**CD47 (Leukocyte surface antigen CD47), Sus scrofa**

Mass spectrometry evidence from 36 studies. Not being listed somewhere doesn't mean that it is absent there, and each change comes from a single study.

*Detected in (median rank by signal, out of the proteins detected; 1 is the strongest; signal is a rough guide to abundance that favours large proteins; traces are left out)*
lung; no. 230 of 4600 (1 study)
caudate nucleus; no. 490 of 5100 (1 study)
lung; no. 520 of 4200 (2 studies, 220 to 820)
glomerulus; no. 300 of 1400 (1 study)
artery; no. 400 of 2100 (1 study)
cerebral cortex; no. 640 of 4600 (1 study)
sperm; no. 460 of 1700 (1 study)
heart left ventricle; no. 730 of 3500 (1 study)
proximal colon; no. 740 of 3500 (1 study)
sperm; no. 530 of 1500 (2 studies, 410 to 650)
lung upper lobe; no. 760 of 2900 (1 study)
pituitary gland; no. 1200 of 6400 (1 study)
lung lower lobe; no. 840 of 3200 (1 study)
small intestine submucosa; no. 550 of 1300 (1 study)
pancreatic ductal organoids; no. 1400 of 8300 (1 study)
anterior pituitary cells; no. 1300 of 6400 (1 study)
endometrium; no. 1200 of 5100 (1 study)
pancreas; no. 1400 of 6500 (2 studies, 1200 to 1600)
airway leukocytes; no. 850 of 2400 (1 study)
IPEC-J2 cells (Sus scrofa with Salmonella enterica); no. 800 of 2100 (1 study)
longissimus dorsi muscle; no. 1300 of 5100 (1 study)
kidney; no. 1100 of 3300 (1 study)
right atrium; no. 1400 of 5200 (1 study)
liver; no. 1600 of 5600 (1 study)
peripheral blood mononuclear cells; no. 1100 of 2800 (1 study)
left atrium; no. 1600 of 5200 (1 study)
vocal fold; no. 850 of 1600 (1 study)
cecum; no. 1400 of 3500 (1 study)
jejunum; no. 840 of 1300 (1 study)
muscle satellite cells; no. 1200 of 2700 (1 study)
breast; no. 1100 of 2200 (1 study)
jejunum (Sus scrofa domesticus with Porcine epidemic diarrhea virus); no. 860 of 1300 (1 study)
right ventricle; no. 1700 of 5000 (1 study)
adenohypophysis; no. 1300 of 2600 (1 study)
left ventricle; no. 1800 of 5000 (1 study)
IPEC-J2 cells; no. 1200 of 2000 (1 study)
jejunum; no. 1600 of 3500 (1 study)
heart; no. 1400 of 2400 (1 study)
granulosa cells; no. 1600 of 3100 (1 study)
fermented sausage (Sus scrofa with Lactococcus lactis); no. 1300 of 1900 (1 study)
distal colon; no. 1800 of 3200 (1 study)

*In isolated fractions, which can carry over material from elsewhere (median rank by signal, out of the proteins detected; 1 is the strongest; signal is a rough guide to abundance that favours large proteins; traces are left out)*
gastric parietal cells, tubulovesicles; no. 210 of 2400 (1 study)
gastric parietal cells, stimulation-associated vesicles; no. 240 of 2400 (1 study)
liver, microsomes; no. 290 of 1800 (1 study)
seminal plasma, extracellular vesicles; no. 330 of 1700 (3 studies, 280 to 340)

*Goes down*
longissimus dorsi muscle of large-body Lijiang pigs; 6 months vs 0 months old, large-body Lijiang pigs: 2.7-fold (n=3)
longissimus dorsi muscle of small-body Lijiang pigs; 6 months vs 0 months old, small-body Lijiang pigs: 1.9-fold (n=3)